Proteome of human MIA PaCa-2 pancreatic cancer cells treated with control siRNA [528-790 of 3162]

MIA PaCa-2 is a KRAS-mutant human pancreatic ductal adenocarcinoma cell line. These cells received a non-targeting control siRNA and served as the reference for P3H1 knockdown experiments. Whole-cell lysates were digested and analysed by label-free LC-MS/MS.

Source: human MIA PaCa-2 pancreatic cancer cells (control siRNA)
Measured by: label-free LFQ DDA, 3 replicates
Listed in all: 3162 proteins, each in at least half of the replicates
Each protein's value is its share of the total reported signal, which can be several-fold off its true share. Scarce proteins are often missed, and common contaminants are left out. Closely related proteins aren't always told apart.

Rank	Gene	Protein name	Abundance (%)	Detected in
528	GLRX3	Glutaredoxin-3	0.026	3/3
529	RPL38	Large ribosomal subunit protein eL38	0.026	3/3
530	GLUD1/GLUD2	Glutamate dehydrogenase 1, mitochondrial	0.026	3/3
531	WDR1	WD repeat-containing protein 1	0.026	3/3
532	CMPK1	UMP-CMP kinase	0.026	3/3
533	NCEH1	Neutral cholesterol ester hydrolase 1	0.026	3/3
534	SEPTIN7	Septin-7	0.026	3/3
535	IPO5	Importin-5	0.026	3/3
536	NOP58	Nucleolar protein 58	0.026	3/3
537	PSMB5	Proteasome subunit beta type-5	0.026	3/3
538	TRMT6	tRNA (adenine(58)-N(1))-methyltransferase non-catalytic subunit TRM6	0.026	3/3
539	USP10	Ubiquitin carboxyl-terminal hydrolase 10	0.026	3/3
540	ACAT2	Acetyl-CoA acetyltransferase, cytosolic	0.026	3/3
541	ETFA	Electron transfer flavoprotein subunit alpha, mitochondrial	0.026	3/3
542	YWHAH	14-3-3 protein eta	0.025	3/3
543	PSMD3	26S proteasome non-ATPase regulatory subunit 3	0.025	3/3
544	LARS1	Leucine--tRNA ligase, cytoplasmic	0.025	3/3
545	IMPDH2	Inosine-5'-monophosphate dehydrogenase 2	0.025	3/3
546	HMGA1	High mobility group protein HMG-I/HMG-Y	0.025	3/3
547	NOP56	Nucleolar protein 56	0.025	3/3
548	RBM8A	RNA-binding protein 8A	0.025	3/3
549	RPL32	Large ribosomal subunit protein eL32	0.025	3/3
550	TOMM40	Mitochondrial import receptor subunit TOM40 homolog	0.025	3/3
551	PRPF19	Pre-mRNA-processing factor 19	0.025	3/3
552	NUP98	Nuclear pore complex protein Nup98-Nup96	0.025	3/3
553	SSU72	RNA polymerase II subunit A C-terminal domain phosphatase SSU72	0.025	3/3
554	EEF1E1	Eukaryotic translation elongation factor 1 epsilon-1	0.025	3/3
555	NAP1L4	Nucleosome assembly protein 1-like 4	0.025	3/3
556	PUF60	Poly(U)-binding-splicing factor PUF60	0.025	3/3
557	MCM3	DNA replication licensing factor MCM3	0.024	3/3
558	UBE2V2	Ubiquitin-conjugating enzyme E2 variant 2	0.024	3/3
559	RPL34	Large ribosomal subunit protein eL34	0.024	3/3
560	RAB11B	Ras-related protein Rab-11B	0.024	3/3
561	IARS1	Isoleucine--tRNA ligase, cytoplasmic	0.024	3/3
562	PSMC3	26S proteasome regulatory subunit 6A	0.024	3/3
563	RSL1D1	Ribosomal L1 domain-containing protein 1	0.024	3/3
564	CORO1C	Coronin-1C	0.024	3/3
565	PAK2	Serine/threonine-protein kinase PAK 2	0.024	3/3
566	RNMT	mRNA cap guanine-N(7) methyltransferase	0.024	3/3
567	POLR2H	DNA-directed RNA polymerases I, II, and III subunit RPABC3	0.024	3/3
568	USP14	Ubiquitin carboxyl-terminal hydrolase 14	0.024	3/3
569	A0A1W2PNV4	Actin-related protein 2/3 complex subunit 1A	0.024	3/3
570	ADH5	Alcohol dehydrogenase class-3	0.024	3/3
571	CNN2	Calponin-2	0.024	3/3
572	RAB1B	Ras-related protein Rab-1B	0.024	3/3
573	GNPDA1	Glucosamine-6-phosphate deaminase 1	0.024	3/3
574	ATP5PB	ATP synthase peripheral stalk subunit b, mitochondrial	0.024	3/3
575	AARS1	Alanine--tRNA ligase, cytoplasmic	0.024	3/3
576	PSAT1	Phosphoserine aminotransferase	0.024	3/3
577	TMED4	Transmembrane emp24 domain-containing protein 4	0.024	3/3
578	GRPEL1	GrpE protein homolog 1, mitochondrial	0.024	3/3
579	PSMD6	26S proteasome non-ATPase regulatory subunit 6	0.024	3/3
580	PSMB7	Proteasome subunit beta type-7	0.024	3/3
581	SHMT2	Serine hydroxymethyltransferase, mitochondrial	0.024	3/3
582	TMPO	Lamina-associated polypeptide 2, isoform alpha	0.024	3/3
583	FKBP10	Peptidyl-prolyl cis-trans isomerase FKBP10	0.023	3/3
584	CBR3	Carbonyl reductase [NADPH] 3	0.023	3/3
585	IGF2BP3	Insulin-like growth factor 2 mRNA-binding protein 3	0.023	3/3
586	TSN	Translin	0.023	3/3
587	G6PD	Glucose-6-phosphate 1-dehydrogenase	0.023	3/3
588	VAPA	Vesicle-associated membrane protein-associated protein A	0.023	3/3
589	TFG	Protein TFG	0.023	3/3
590	ACADVL	Very long-chain specific acyl-CoA dehydrogenase, mitochondrial	0.023	3/3
591	RBM39	RNA-binding protein 39	0.023	3/3
592	CDK1	Cyclin-dependent kinase 1	0.023	3/3
593	ACSL3	Fatty acid CoA ligase Acsl3	0.023	3/3
594	PGRMC1	Membrane-associated progesterone receptor component 1	0.023	3/3
595	EPHA2	Ephrin type-A receptor 2	0.023	3/3
596	DDT/DDTL	D-dopachrome decarboxylase	0.023	3/3
597	LIMA1	LIM domain and actin-binding protein 1	0.023	3/3
598	KTN1	Kinectin	0.023	3/3
599	PSME2	Proteasome activator complex subunit 2	0.023	3/3
600	ATP5F1D	ATP synthase F(1) complex subunit delta, mitochondrial	0.023	3/3
601	UBE2I	SUMO-conjugating enzyme UBC9	0.023	3/3
602	STOML2	Stomatin-like protein 2, mitochondrial	0.023	3/3
603	ATP6V1B2	V-type proton ATPase subunit B, brain isoform	0.023	3/3
604	SAR1A	Small COPII coat GTPase SAR1A	0.023	3/3
605	DTYMK	Thymidylate kinase	0.022	3/3
606	SUPT16H	FACT complex subunit SPT16	0.022	3/3
607	LTA4H	Leukotriene A-4 hydrolase	0.022	3/3
608	LGALS3	Galectin-3	0.022	3/3
609	SND1	Staphylococcal nuclease domain-containing protein 1	0.022	3/3
610	BZW1	eIF5-mimic protein 2	0.022	3/3
611	HADHB	Trifunctional enzyme subunit beta, mitochondrial	0.022	3/3
612	DDX1	ATP-dependent RNA helicase DDX1	0.022	3/3
613	IARS2	Isoleucine--tRNA ligase, mitochondrial	0.022	3/3
614	EIF3A	Eukaryotic translation initiation factor 3 subunit A	0.022	3/3
615	TGM2	Protein-glutamine gamma-glutamyltransferase 2	0.022	3/3
616	DNM1L	Dynamin-1-like protein	0.022	3/3
617	ATP1A1	Sodium/potassium-transporting ATPase subunit alpha-1	0.022	3/3
618	SNX3	Sorting nexin-3	0.022	3/3
619	DLD	Dihydrolipoyl dehydrogenase, mitochondrial	0.022	3/3
620	PSMC4	26S proteasome regulatory subunit 6B	0.022	3/3
621	ACOT7	Cytosolic acyl coenzyme A thioester hydrolase	0.021	3/3
622	EIF6	Eukaryotic translation initiation factor 6	0.021	3/3
623	DBN1	Drebrin	0.021	3/3
624	ARPC2	Actin-related protein 2/3 complex subunit 2	0.021	3/3
625	OTUB1	Ubiquitin thioesterase OTUB1	0.021	3/3
626	PABPN1	Polyadenylate-binding protein 2	0.021	3/3
627	ADSS2	Adenylosuccinate synthetase isozyme 2	0.021	3/3
628	DYNC1I2	Cytoplasmic dynein 1 intermediate chain 2	0.021	3/3
629	RNH1	Ribonuclease inhibitor	0.021	3/3
630	MAPRE1	Microtubule-associated protein RP/EB family member 1	0.021	3/3
631	ATP6V1A	V-type proton ATPase catalytic subunit A	0.021	3/3
632	TCERG1	Transcription elongation regulator 1	0.021	3/3
633	DFFA	DNA fragmentation factor subunit alpha	0.021	3/3
634	CAD	Multifunctional protein CAD	0.021	3/3
635	EIF3K	Eukaryotic translation initiation factor 3 subunit K	0.021	3/3
636	ELOC	Elongin-C	0.021	3/3
637	CCNB1	G2/mitotic-specific cyclin-B1	0.021	3/3
638	IWS1	Protein IWS1 homolog	0.021	3/3
639	HPCAL1	Hippocalcin-like protein 1	0.021	3/3
640	RHOA	Transforming protein RhoA	0.021	3/3
641	EIF2S2	Eukaryotic translation initiation factor 2 subunit 2	0.021	3/3
642	TRA2B	Transformer-2 protein homolog beta	0.021	3/3
643	NIFK	MKI67 FHA domain-interacting nucleolar phosphoprotein	0.02	3/3
644	SRRM2	Serine/arginine repetitive matrix protein 2	0.02	3/3
645	COX4I1	Cytochrome c oxidase subunit 4 isoform 1, mitochondrial	0.02	3/3
646	MOB1B/MOB1A	MOB kinase activator 1B	0.02	3/3
647	GPRC5A	Retinoic acid-induced protein 3	0.02	3/3
648	FKBP1A	Peptidyl-prolyl cis-trans isomerase FKBP1A	0.02	3/3
649	SNRPA1	U2 small nuclear ribonucleoprotein A'	0.02	3/3
650	CAVIN1	Caveolae-associated protein 1	0.02	3/3
651	LASP1	LIM and SH3 domain protein 1	0.02	3/3
652	GNAI3/GNAI1	Guanine nucleotide-binding protein G(i) subunit alpha-3	0.02	3/3
653	ATP6V1G1	V-type proton ATPase subunit G 1	0.02	3/3
654	COMT	Catechol O-methyltransferase	0.02	3/3
655	GNB1	Guanine nucleotide-binding protein G(I)/G(S)/G(T) subunit beta-1	0.02	3/3
656	EIF3F	Eukaryotic translation initiation factor 3 subunit F	0.02	3/3
657	UBA2	SUMO-activating enzyme subunit 2	0.02	3/3
658	MTHFD2	Bifunctional methylenetetrahydrofolate dehydrogenase/cyclohydrolase, mitochondrial	0.02	3/3
659	LYAR	Cell growth-regulating nucleolar protein	0.02	3/3
660	SF3B3	Splicing factor 3B subunit 3	0.02	3/3
661	DAZAP1	DAZ-associated protein 1	0.02	3/3
662	PRPF8	Pre-mRNA-processing-splicing factor 8	0.02	3/3
663	CYCS	Cytochrome c	0.02	3/3
664	RPL36AL	Ribosomal protein eL42-like	0.02	3/3
665	GNB2/GNB4	Guanine nucleotide-binding protein G(I)/G(S)/G(T) subunit beta-2	0.02	3/3
666	TMA7/TMA7B	Translation machinery-associated protein 7	0.02	3/3
667	API5	Apoptosis inhibitor 5	0.019	3/3
668	U2SURP	U2 snRNP-associated SURP motif-containing protein	0.019	3/3
669	PYCR1	Pyrroline-5-carboxylate reductase 1, mitochondrial	0.019	3/3
670	IMMT	MICOS complex subunit MIC60	0.019	3/3
671	ACTL6A	Actin-like protein 6A	0.019	3/3
672	HDLBP	Vigilin	0.019	3/3
673	CAND1	Cullin-associated NEDD8-dissociated protein 1	0.019	3/3
674	GNPNAT1	Glucosamine 6-phosphate N-acetyltransferase	0.019	3/3
675	SNRPB/SNRPN	Small nuclear ribonucleoprotein-associated proteins B and B'	0.019	3/3
676	PDLIM5	PDZ and LIM domain protein 5	0.019	3/3
677	ME2	NAD-dependent malic enzyme, mitochondrial	0.019	3/3
678	NIBAN2	Protein Niban 2	0.019	3/3
679	NSUN2	RNA cytosine C(5)-methyltransferase NSUN2	0.019	3/3
680	CYC1	Cytochrome c1, heme protein, mitochondrial	0.019	3/3
681	PDCD6IP	Programmed cell death 6-interacting protein	0.019	3/3
682	UQCRH	Cytochrome b-c1 complex subunit 6, mitochondrial	0.019	2/3
683	CAPRIN1	Caprin-1	0.019	3/3
684	ATP5PF	ATP synthase peripheral stalk subunit F6, mitochondrial	0.019	3/3
685	NQO2	Ribosyldihydronicotinamide dehydrogenase [quinone]	0.019	3/3
686	RAP2B/RAP2A	Ras-related protein Rap-2b	0.019	3/3
687	UBE2M	NEDD8-conjugating enzyme Ubc12	0.019	3/3
688	ARCN1	Coatomer subunit delta	0.019	3/3
689	MCM6	DNA replication licensing factor MCM6	0.019	3/3
690	TPM2	Tropomyosin beta chain	0.019	3/3
691	TECR	Very-long-chain enoyl-CoA reductase	0.019	3/3
692	KPNA6/KPNA5	Importin subunit alpha-7	0.019	3/3
693	ANXA11	Annexin A11	0.019	3/3
694	RALB	Ras-related protein Ral-B	0.018	3/3
695	HYOU1	Hypoxia up-regulated protein 1	0.018	3/3
696	ALDH1A3	Retinaldehyde dehydrogenase 3	0.018	3/3
697	DRG1	Developmentally-regulated GTP-binding protein 1	0.018	3/3
698	MARS1	Methionine--tRNA ligase, cytoplasmic	0.018	3/3
699	TOP2A	DNA topoisomerase 2-alpha	0.018	3/3
700	PSMD14	26S proteasome non-ATPase regulatory subunit 14	0.018	3/3
701	HSD17B11	Estradiol 17-beta-dehydrogenase 11	0.018	3/3
702	RTRAF	RNA transcription, translation and transport factor protein	0.018	3/3
703	YARS2	Tyrosine--tRNA ligase, mitochondrial	0.018	3/3
704	CRAT	Carnitine O-acetyltransferase	0.018	3/3
705	MYL12B/MYL12A	Myosin regulatory light chain 12B	0.018	3/3
706	PRDX5	Peroxiredoxin-5, mitochondrial	0.018	3/3
707	MAP2K2	Dual specificity mitogen-activated protein kinase kinase 2	0.018	3/3
708	MYO1C	Unconventional myosin-Ic	0.018	3/3
709	ADI1	Acireductone dioxygenase	0.018	3/3
710	FUBP3	Far upstream element-binding protein 3	0.018	3/3
711	RRM2	Ribonucleoside-diphosphate reductase subunit M2	0.018	3/3
712	ARPC3	Actin-related protein 2/3 complex subunit 3	0.018	3/3
713	PSMD13	26S proteasome non-ATPase regulatory subunit 13	0.018	3/3
714	EIF3J	Eukaryotic translation initiation factor 3 subunit J	0.018	3/3
715	GTF2I	General transcription factor II-I	0.018	3/3
716	RAP1B/RAP1BL	Ras-related protein Rap-1b	0.018	3/3
717	VTA1	Vacuolar protein sorting-associated protein VTA1 homolog	0.018	3/3
718	MCTS1/MCTS2	Malignant T-cell-amplified sequence 1	0.018	3/3
719	MKI67	Proliferation marker protein Ki-67	0.018	3/3
720	SRSF11	Serine/arginine-rich splicing factor 11	0.018	3/3
721	TMED9	Transmembrane emp24 domain-containing protein 9	0.018	3/3
722	ESD	S-formylglutathione hydrolase	0.018	3/3
723	HACD3	Very-long-chain (3R)-3-hydroxyacyl-CoA dehydratase 3	0.017	3/3
724	GEMIN5	Gem-associated protein 5	0.017	3/3
725	ACAA2	3-ketoacyl-CoA thiolase, mitochondrial	0.017	3/3
726	PCYT1A	Choline-phosphate cytidylyltransferase A	0.017	3/3
727	AP2B1	AP-2 complex subunit beta	0.017	3/3
728	SEPTIN9	Septin-9	0.017	3/3
729	KPNA4	Importin subunit alpha-3	0.017	3/3
730	AP2A1	AP-2 complex subunit alpha-1	0.017	3/3
731	HP1BP3	Heterochromatin protein 1-binding protein 3	0.017	3/3
732	CALU	Calumenin	0.017	3/3
733	APMAP	Adipocyte plasma membrane-associated protein	0.017	3/3
734	TCEA1	Transcription elongation factor A protein 1	0.017	3/3
735	RHEB	GTP-binding protein Rheb	0.017	3/3
736	CDV3	Protein CDV3 homolog	0.017	3/3
737	TMEM109	Voltage-gated monoatomic cation channel TMEM109	0.017	3/3
738	FDPS	Farnesyl pyrophosphate synthase	0.017	3/3
739	TRIP13	Pachytene checkpoint protein 2 homolog	0.017	3/3
740	EBNA1BP2	Probable rRNA-processing protein EBP2	0.017	3/3
741	FTH1	Ferritin heavy chain	0.017	3/3
742	ABCE1	ATP-binding cassette sub-family E member 1	0.017	3/3
743	STAU1	Double-stranded RNA-binding protein Staufen homolog 1	0.017	3/3
744	MYOF	Myoferlin	0.017	3/3
745	SF3B1	Splicing factor 3B subunit 1	0.017	3/3
746	ERH	Enhancer of rudimentary homolog	0.017	3/3
747	SNRPF	Small nuclear ribonucleoprotein F	0.017	3/3
748	GRSF1	G-rich sequence factor 1	0.017	3/3
749	TXNL1	Thioredoxin-like protein 1	0.017	3/3
750	RPN2	Dolichyl-diphosphooligosaccharide--protein glycosyltransferase subunit 2	0.017	3/3
751	SEC22B	Vesicle-trafficking protein SEC22b	0.017	3/3
752	DNAJC7	DnaJ homolog subfamily C member 7	0.017	3/3
753	UBQLN1	Ubiquilin-1	0.017	3/3
754	EIF3D	Eukaryotic translation initiation factor 3 subunit D	0.017	3/3
755	DNAJA2	DnaJ homolog subfamily A member 2	0.016	3/3
756	RO60	RNA-binding protein RO60	0.016	3/3
757	BTF3L4	Transcription factor BTF3 homolog 4	0.016	3/3
758	SNRNP70	U1 small nuclear ribonucleoprotein 70 kDa	0.016	3/3
759	PDHB	Pyruvate dehydrogenase E1 component subunit beta, mitochondrial	0.016	3/3
760	SNRPA	U1 small nuclear ribonucleoprotein A	0.016	3/3
761	TWF1	Twinfilin-1	0.016	3/3
762	PPP5C	Serine/threonine-protein phosphatase 5	0.016	3/3
763	RBBP4	Histone-binding protein RBBP4	0.016	3/3
764	ERP44	Endoplasmic reticulum resident protein 44	0.016	3/3
765	CAPG	Macrophage-capping protein	0.016	3/3
766	HNRNPUL1	Heterogeneous nuclear ribonucleoprotein U-like protein 1	0.016	3/3
767	DDX6	Probable ATP-dependent RNA helicase DDX6	0.016	3/3
768	THOC3	THO complex subunit 3	0.016	3/3
769	HSD17B12	Very-long-chain 3-oxoacyl-CoA reductase	0.016	3/3
770	VASP	Vasodilator-stimulated phosphoprotein	0.016	3/3
771	PDLIM7	PDZ and LIM domain protein 7	0.016	3/3
772	EIF3H	Eukaryotic translation initiation factor 3 subunit H	0.016	3/3
773	RELA	Transcription factor p65	0.016	3/3
774	RAC1/RAC2/RAC3	Ras-related C3 botulinum toxin substrate 1	0.016	3/3
775	QARS1	Glutamine--tRNA ligase	0.016	3/3
776	MCM2	DNA replication licensing factor MCM2	0.016	3/3
777	RDX	Radixin	0.016	3/3
778	USP5	Ubiquitin carboxyl-terminal hydrolase 5	0.016	3/3
779	MCM7	DNA replication licensing factor MCM7	0.016	3/3
780	AP2M1	AP-2 complex subunit mu	0.016	3/3
781	SSBP1	Single-stranded DNA-binding protein, mitochondrial	0.016	3/3
782	GLOD4		0.016	3/3
783	HM13	Signal peptide peptidase	0.016	3/3
784	SH3BGRL3	SH3 domain-binding glutamic acid-rich-like protein 3	0.016	3/3
785	AIMP1	Aminoacyl tRNA synthase complex-interacting multifunctional protein 1	0.016	3/3
786	SF1	Splicing factor 1	0.016	3/3
787	SCAF4	SR-related and CTD-associated factor 4	0.016	3/3
788	EIF3L	Eukaryotic translation initiation factor 3 subunit L	0.016	3/3
789	PMPCA	Mitochondrial-processing peptidase subunit alpha	0.016	3/3
790	SRPRB	Signal recognition particle receptor subunit beta	0.016	3/3